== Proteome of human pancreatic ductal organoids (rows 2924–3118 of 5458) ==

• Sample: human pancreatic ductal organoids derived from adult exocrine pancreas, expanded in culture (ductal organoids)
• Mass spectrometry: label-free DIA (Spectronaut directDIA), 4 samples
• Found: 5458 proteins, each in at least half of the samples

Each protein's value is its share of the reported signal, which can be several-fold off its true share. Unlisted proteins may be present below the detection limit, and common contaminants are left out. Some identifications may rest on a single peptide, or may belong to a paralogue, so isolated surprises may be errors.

Symbol	Accession	Protein	Share (ppm)
STEAP3	Q658P3	Metalloreductase STEAP3	42
KRTCAP3	Q53RY4	Keratinocyte-associated protein 3	42
PTGR2	Q8N8N7	Prostaglandin reductase 2	42
RTF1	Q92541	RNA polymerase-associated protein RTF1 homolog	42
MBD2	Q9UBB5	Methyl-CpG-binding domain protein 2	42
ASAP2	O43150	Arf-GAP with SH3 domain, ANK repeat and PH domain-containing protein 2	42
GSTM4	Q03013	Glutathione S-transferase Mu 4	42
BLMH	Q13867	Bleomycin hydrolase	42
CMAS	Q8NFW8	N-acylneuraminate cytidylyltransferase	42
WDR45B	Q5MNZ6	WD repeat domain phosphoinositide-interacting protein 3	42
PRSS8	Q16651	Prostasin	42
PDK3	Q15120	[Pyruvate dehydrogenase (acetyl-transferring)] kinase isozyme 3, mitochondrial	42
SYTL2	Q9HCH5	Synaptotagmin-like protein 2	42
TP53BP1	Q12888	TP53-binding protein 1	42
FTL	P02792	Ferritin light chain	42
CMTM4	Q8IZR5	CKLF-like MARVEL transmembrane domain-containing protein 4	42
QRICH1	Q2TAL8	Transcriptional regulator QRICH1	42
TMEM63A	O94886	Mechanosensitive cation channel TMEM63A	42
ATG16L1	Q676U5	Autophagy-related protein 16-1	42
KCTD14	Q9BQ13	BTB/POZ domain-containing protein KCTD14	42
XPO6	Q96QU8	Exportin-6	42
TMTC3	Q6ZXV5	Protein O-mannosyl-transferase TMTC3	42
NBAS	A2RRP1	NBAS subunit of NRZ tethering complex	42
DPP4	P27487	Dipeptidyl peptidase 4	42
RRAS2	P62070	Ras-related protein R-Ras2	42
PRKRA	O75569	Interferon-inducible double-stranded RNA-dependent protein kinase activator A	42
STX12	Q86Y82	Syntaxin-12	42
HDHD2	Q9H0R4	Haloacid dehalogenase-like hydrolase domain-containing protein 2	42
NAGLU	P54802	Alpha-N-acetylglucosaminidase	42
DPYSL3	Q14195	Dihydropyrimidinase-related protein 3	42
OTULIN	Q96BN8	Ubiquitin thioesterase otulin	42
SYNE2	Q8WXH0	Nesprin-2	42
PPP3CA	Q08209	Protein phosphatase 3 catalytic subunit alpha	42
CSK	P41240	Tyrosine-protein kinase CSK	42
RNF128	Q8TEB7	E3 ubiquitin-protein ligase RNF128	42
WDR12	Q9GZL7	Ribosome biogenesis protein WDR12	42
NELFA	Q9H3P2	Negative elongation factor A	42
UQCC2	Q9BRT2	Ubiquinol-cytochrome c reductase complex assembly factor 2	42
GKN1	Q9NS71	Gastrokine-1	42
CCDC124	Q96CT7	Coiled-coil domain-containing protein 124	42
HGH1	Q9BTY7	Protein HGH1 homolog	42
MYL12B	O14950	Myosin regulatory light chain 12B	42
GAMT	Q14353	Guanidinoacetate N-methyltransferase	41
CHMP4A	Q9BY43	Charged multivesicular body protein 4a	41
SMPD3	Q9NY59	Sphingomyelin phosphodiesterase 3	41
DCUN1D1	Q96GG9	DCN1-like protein 1	41
INTS8	Q75QN2	Integrator complex subunit 8	41
PPP6R2	O75170	Serine/threonine-protein phosphatase 6 regulatory subunit 2	41
SLC7A1	P30825	High affinity cationic amino acid transporter 1	41
CETN2	P41208	Centrin-2	41
CCDC43	Q96MW1	Coiled-coil domain-containing protein 43	41
USP8	P40818	Ubiquitin carboxyl-terminal hydrolase 8	41
DNAJC7	Q99615	DnaJ homolog subfamily C member 7	41
SCPEP1	Q9HB40	Retinoid-inducible serine carboxypeptidase	41
FAH	P16930	Fumarylacetoacetase	41
PATL1	Q86TB9	Protein PAT1 homolog 1	41
PLOD1	Q02809	Procollagen-lysine,2-oxoglutarate 5-dioxygenase 1	41
MACROH2A2	Q9P0M6	Core histone macro-H2A.2	41
LYRM4	Q9HD34	LYR motif-containing protein 4	41
CDC27	P30260	Cell division cycle protein 27 homolog	41
MRPS25	P82663	Small ribosomal subunit protein mS25	41
MVB12A	Q96EY5	Multivesicular body subunit 12A	41
LDHD	Q86WU2	Probable D-lactate dehydrogenase, mitochondrial	41
IRF2BP2	Q7Z5L9	Interferon regulatory factor 2-binding protein 2	41
NDUFC2	O95298	NADH dehydrogenase [ubiquinone] 1 subunit C2	41
ADRM1	Q16186	Proteasomal ubiquitin receptor ADRM1	41
ZFR	Q96KR1	Zinc finger RNA-binding protein	41
SFT2D1	Q8WV19	Vesicle transport protein SFT2A	41
SCAF4	O95104	SR-related and CTD-associated factor 4	41
USP39	Q53GS9	Ubiquitin carboxyl-terminal hydrolase 39	41
CARM1	Q86X55	Histone-arginine methyltransferase CARM1	41
PGGT1B	P53609	Geranylgeranyl transferase type-1 subunit beta	41
M6PR	P20645	Cation-dependent mannose-6-phosphate receptor	41
MMAA	Q8IVH4	Methylmalonic aciduria type A protein, mitochondrial	41
SELENOT	P62341	Thioredoxin reductase-like selenoprotein T	41
NOC2L	Q9Y3T9	Nucleolar complex protein 2 homolog	41
ACBD5	Q5T8D3	Acyl-CoA-binding domain-containing protein 5	41
EIF2B2	P49770	Translation initiation factor eIF2B subunit beta	41
SPG7	Q9UQ90	Mitochondrial inner membrane m-AAA protease component paraplegin	41
CCDC25	Q86WR0	Coiled-coil domain-containing protein 25	41
MAN1A2	O60476	Mannosyl-oligosaccharide 1,2-alpha-mannosidase IB	41
CBR4	Q8N4T8	3-oxoacyl-[acyl-carrier-protein] reductase	41
GDAP1	Q8TB36	Ganglioside-induced differentiation-associated protein 1	41
TIMM8B	Q9Y5J9	Mitochondrial import inner membrane translocase subunit Tim8 B	41
CDC42BPA	Q5VT25	Serine/threonine-protein kinase MRCK alpha	41
GATA6	Q92908	Transcription factor GATA-6	41
SCIN	Q9Y6U3	Scinderin	41
TMED1	Q13445	Transmembrane emp24 domain-containing protein 1	41
BCKDK	O14874	Branched-chain alpha-ketoacid dehydrogenase kinase	41
HSPBP1	Q9NZL4	Hsp70-binding protein 1	41
XPNPEP3	Q9NQH7	Xaa-Pro aminopeptidase 3	41
PLOD2	O00469	Procollagen-lysine,2-oxoglutarate 5-dioxygenase 2	41
USP47	Q96K76	Ubiquitin carboxyl-terminal hydrolase 47	41
PTPN23	Q9H3S7	Tyrosine-protein phosphatase non-receptor type 23	41
C11orf68	Q9H3H3	UPF0696 protein C11orf68	41
DOLPP1	Q86YN1	Dolichyldiphosphatase 1	41
TMBIM6	P55061	Bax inhibitor 1	40
FTO	Q9C0B1	Alpha-ketoglutarate-dependent dioxygenase FTO	40
RIC8A	Q9NPQ8	Chaperone Ric-8A	40
TBCE	Q15813	Tubulin-specific chaperone E	40
RIPK1	Q13546	Receptor-interacting serine/threonine-protein kinase 1	40
PRPF3	O43395	U4/U6 small nuclear ribonucleoprotein Prp3	40
ADK	P55263	Adenosine kinase	40
GAA	P10253	Lysosomal alpha-glucosidase	40
HECTD3	Q5T447	E3 ubiquitin-protein ligase HECTD3	40
STXBP3	O00186	Syntaxin-binding protein 3	40
HSBP1	O75506	Heat shock factor-binding protein 1	40
CLYBL	Q8N0X4	Citramalyl-CoA lyase, mitochondrial	40
CWC27	Q6UX04	Spliceosome-associated protein CWC27 homolog	40
GPAT3	Q53EU6	Glycerol-3-phosphate acyltransferase 3	40
BORCS7	Q96B45	BLOC-1-related complex subunit 7	40
PRKAR1A	P10644	cAMP-dependent protein kinase type I-alpha regulatory subunit	40
MRPL46	Q9H2W6	Large ribosomal subunit protein mL46	40
TRIM16	O95361	Tripartite motif-containing protein 16	40
PDLIM4	P50479	PDZ and LIM domain protein 4	40
GEMIN5	Q8TEQ6	Gem-associated protein 5	40
PFKM	P08237	ATP-dependent 6-phosphofructokinase, muscle type	40
CAB39L	Q9H9S4	Calcium-binding protein 39-like	40
FOXK1	P85037	Forkhead box protein K1	40
OSBPL11	Q9BXB4	Oxysterol-binding protein-related protein 11	40
PFDN5	Q99471	Prefoldin subunit 5	40
GPR107	Q5VW38	Protein GPR107	40
CLPTM1L	Q96KA5	Lipid scramblase CLPTM1L	40
ABHD6	Q9BV23	Monoacylglycerol lipase ABHD6	40
DPAGT1	Q9H3H5	UDP-N-acetylglucosamine--dolichyl-phosphate N-acetylglucosaminephosphotransferase	40
PNKD	Q8N490	Probable thioesterase PNKD	40
MFN1	Q8IWA4	Mitofusin-1	40
TSPAN15	O95858	Tetraspanin-15	40
FAM210A	Q96ND0	Protein FAM210A	40
ZNF598	Q86UK7	E3 ubiquitin-protein ligase ZNF598	40
RPP38	P78345	Ribonuclease P protein subunit p38	40
EXOC8	Q8IYI6	Exocyst complex component 8	40
HINT3	Q9NQE9	Adenosine 5'-monophosphoramidase HINT3	40
NAA10	P41227	N-alpha-acetyltransferase 10	40
MARS2	Q96GW9	Methionine--tRNA ligase, mitochondrial	40
MRPL47	Q9HD33	Large ribosomal subunit protein uL29m	40
PRPF31	Q8WWY3	U4/U6 small nuclear ribonucleoprotein Prp31	40
SDR39U1	Q9NRG7	Epimerase family protein SDR39U1	40
GDE1	Q9NZC3	Glycerophosphodiester phosphodiesterase 1	40
SMU1	Q2TAY7	WD40 repeat-containing protein SMU1	40
MPC2	O95563	Mitochondrial pyruvate carrier 2	40
PIR	O00625	Pirin	40
RPL22L1	Q6P5R6	Ribosomal protein eL22-like	40
WASHC5	Q12768	WASH complex subunit 5	40
LACTB	P83111	Serine beta-lactamase-like protein LACTB, mitochondrial	40
CDK7	P50613	Cyclin-dependent kinase 7	40
PIGS	Q96S52	GPI-anchor transamidase component PIGS	40
DCAF8	Q5TAQ9	DDB1- and CUL4-associated factor 8	40
SMCHD1	A6NHR9	Structural maintenance of chromosomes flexible hinge domain-containing protein 1	39
CCDC93	Q567U6	Coiled-coil domain-containing protein 93	39
YIF1A	O95070	Protein YIF1A	39
IRF6	O14896	Interferon regulatory factor 6	39
GOLGA4	Q13439	Golgin subfamily A member 4	39
ARGLU1	Q9NWB6	Arginine and glutamate-rich protein 1	39
EPHA2	P29317	Ephrin type-A receptor 2	39
SLC27A4	Q6P1M0	Long-chain fatty acid transport protein 4	39
RWDD4	Q6NW29	RWD domain-containing protein 4	39
QPCTL	Q9NXS2	Glutaminyl-peptide cyclotransferase-like protein	39
NUDT2	P50583	Bis(5'-nucleosyl)-tetraphosphatase [asymmetrical]	39
DYM	Q7RTS9	Dymeclin	39
EXOSC1	Q9Y3B2	Exosome complex component CSL4	39
CUL2	Q13617	Cullin-2	39
HSP90AA4P	Q58FG1	Putative heat shock protein HSP 90-alpha A4	39
OSBPL8	Q9BZF1	Oxysterol-binding protein-related protein 8	39
MAP2K4	P45985	Dual specificity mitogen-activated protein kinase kinase 4	39
FAM50A	Q14320	Protein FAM50A	39
GCDH	Q92947	Glutaryl-CoA dehydrogenase, mitochondrial	39
SEPHS1	P49903	Selenide, water dikinase 1	39
SLC35A2	P78381	UDP-galactose translocator	39
PSME4	Q14997	Proteasome activator complex subunit 4	39
CARMIL1	Q5VZK9	F-actin-uncapping protein LRRC16A	39
SRSF4	Q08170	Serine/arginine-rich splicing factor 4	39
PRPSAP2	O60256	Phosphoribosyl pyrophosphate synthase-associated protein 2	39
SUPT5H	O00267	Transcription elongation factor SPT5	39
FNTA	P49354	Protein farnesyltransferase/geranylgeranyltransferase type-1 subunit alpha	39
NMD3	Q96D46	60S ribosomal export protein NMD3	39
TFB1M	Q8WVM0	Dimethyladenosine transferase 1, mitochondrial	39
PLD1	Q13393	Phospholipase D1	39
SERPINB8	P50452	Serpin B8	39
CALCOCO2	Q13137	Calcium-binding and coiled-coil domain-containing protein 2	39
CPPED1	Q9BRF8	Serine/threonine-protein phosphatase CPPED1	39
PITHD1	Q9GZP4	PITH domain-containing protein 1	39
PPP1R13L	Q8WUF5	RelA-associated inhibitor	39
ATP6V1F	Q16864	V-type proton ATPase subunit F	39
GATD1	Q8NB37	Glutamine amidotransferase-like class 1 domain-containing protein 1	39
CD2BP2	O95400	CD2 antigen cytoplasmic tail-binding protein 2	39
MINDY1	Q8N5J2	Ubiquitin carboxyl-terminal hydrolase MINDY-1	39
ITPK1	Q13572	Inositol-tetrakisphosphate 1-kinase	39
LMBRD2	Q68DH5	G-protein coupled receptor-associated protein LMBRD2	39
AGMAT	Q9BSE5	Guanidino acid hydrolase, mitochondrial	38
GMPR	P36959	GMP reductase 1	38
CDC42EP4	Q9H3Q1	Cdc42 effector protein 4	38
NGLY1	Q96IV0	Peptide-N(4)-(N-acetyl-beta-glucosaminyl)asparagine amidase	38
SLC25A10	Q9UBX3	Mitochondrial dicarboxylate carrier	38
ARFGEF1	Q9Y6D6	Brefeldin A-inhibited guanine nucleotide-exchange protein 1	38